**Metabolites identified in mouse feces in a maternal immune activation study**

Maternal immune activation is a mouse model for autism-related traits in offspring. Pregnant mice receive poly I:C, a synthetic double-stranded RNA that mimics viral infection, or saline, and this study also varied exposure to Streptococcus. Feces from all these conditions were pooled here and profiled by untargeted LC-MS/MS with library matching of fragment spectra.

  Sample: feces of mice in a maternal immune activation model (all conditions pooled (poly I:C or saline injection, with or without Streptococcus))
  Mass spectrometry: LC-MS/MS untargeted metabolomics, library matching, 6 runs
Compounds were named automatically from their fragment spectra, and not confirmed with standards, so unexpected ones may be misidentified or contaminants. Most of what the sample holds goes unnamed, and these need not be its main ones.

Diferuloylputrescine: identified in 4 of 6 runs; Equol: identified in 4 of 6 runs; O-Desmethylangolensin: identified in 4 of 6 runs; Adenosine: identified in 3 of 6 runs; Taurohyocholic acid: identified in 2 of 6 runs.

Equol and O-desmethylangolensin are products of bacterial metabolism of soy isoflavones, and diferuloylputrescine comes from plant material in the chow. The taurine-conjugated bile acid was matched as taurohyocholic acid. It may instead be a stereoisomer such as a tauromuricholic acid, which is abundant in mice.